Small-molecule composition of ventricles from aged male floxed-control mice (GC-MS)

Ventricles were collected from male mice aged about 13 to 14 months after a 6-hour fast and profiled by targeted GC-MS of trimethylsilyl derivatives. The mice carry a floxed estrogen receptor alpha gene without cardiomyocyte-specific deletion. They serve as controls for a study of cardiac ERα loss.

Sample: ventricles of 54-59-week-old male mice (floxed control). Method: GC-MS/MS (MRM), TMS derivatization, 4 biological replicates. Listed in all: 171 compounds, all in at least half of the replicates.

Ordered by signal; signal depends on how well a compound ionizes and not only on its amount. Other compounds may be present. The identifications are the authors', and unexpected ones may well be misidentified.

Glutamic acid; Nicotinamide; Serine; Glycerol 3-phosphate; Adenosine; Glutamine; Valine; Leucine; N-Acetylalanine; Alanine; Palmitic acid; myo-Inositol; Urea; Proline; Pyroglutamic acid; N-Formylmethionine; Isoleucine; Creatinine; Stearic acid; Aspartic acid; Threonine.
Inosine; Lactic acid; 3-Aminoglutaric acid; Glycine; Mannose; Fumaric acid; Hypoxanthine; 3-Hydroxybutyric acid; Succinic acid; Oleic acid; Lysine; Ethanolamine; Phenylalanine; 4-Hydroxyproline; Malic acid; Ornithine; Linoleic acid; Threonic acid; Glycerol; N-Acetylgalactosamine; Cysteine.
Adenine; Tyrosine; Xanthine; EPA; Phosphoethanolamine; Sarcosine; GABA; Asparagine; Galactose; 3-Hydroxyisobutyric acid; Uracil; Arachidonic acid; Benzoic acid; Nonanoic acid; Glyceric acid; Pantothenic acid; Leucic acid; N-Acetylglucosamine; Glycolic acid; Arginine; Hypotaurine.
Elaidic acid; Citric acid; Oxalic acid; Cholesterol; Spermidine; 2-Hydroxyglutaric acid; Uridine; Maltitol; Docosahexaenoic acid; Hydroxypropionic acid; Lauric acid; Glyceraldehyde; Glutathione; beta-Alanine; Trehalose; 3-Hydroxyisovaleric acid; Histidine; Glucose 6-phosphate; Palmitoleic acid; Arabitol; MG O-18:0.
Tryptophan; Uric acid; Methionine; Caprylic acid; Heptadecanoic acid; 2-Hydroxybutyric acid; 3-Phosphoglyceric acid; Acetoacetic acid; Capric acid; 2-Aminopimelic acid; Putrescine; Itaconic acid; Dihydrouracil; Tryptamine; Octopamine; Lactitol; 2-Hydroxyisobutyric acid; Aminoadipic acid; Psicose; Mannose 6-phosphate; Glutamic acid gamma-methyl ester.
Guanosine; Cadaverine; 5-Methoxytryptamine; 1,5-Anhydrosorbitol; Dimethylglycine; Sucrose; Erythrulose; Xylitol; Hydroxyphenyllactic acid; Tagatose; Xylose; Sorbose; Ribitol; 2-Glycerophosphoric acid; Sedoheptulose 7-phosphate; N-Acetylaspartic acid; Galacturonic acid; N-Acetylglutamine; Oxaloacetic acid; Methylsuccinic acid; Pyruvic acid.
Glutaric acid; Fructose 6-phosphate; Citramalic acid; D-2-Aminobutyric acid; Xanthosine; Fructose 1-phosphate; Fucose; 4-Hydroxybenzoic acid; N-Acetylserine; Adipic acid; Ethylmalonic acid; 1-Hexadecanol; Maleic acid; Thymine; Guanine; 2-Hydroxy-3-methylbutyric acid; Gluconic acid; 2-Phosphoglyceric acid; Isomaltose; Glycyl-glycine; Mesaconic acid.
Acetylglycine; Isocitric acid; Rhamnose; Nicotinic acid; 3-Hydroxyanthranilic acid; Tartaric acid; Homoserine; Azelaic acid; Histamine; Threitol; Homocysteine; Phenylacetic acid; 5-Aminopentanoic acid; Methylmalonic acid; Dopamine; cis-Aconitic acid; Allantoin; 4-Hydroxyphenylacetic acid; Phenyllactic acid; Phosphoenolpyruvic acid; Cystathionine.
7-Methylguanine; Kynurenine; Pimelic acid.

Amino acids dominate the top of the list, led by glutamate, serine, glutamine, valine and leucine, together with nicotinamide and glycerol 3-phosphate. Adenosine ranks among the most intense signals, consistent with rapid ATP breakdown in heart tissue after collection. Ventricular tissue also holds blood.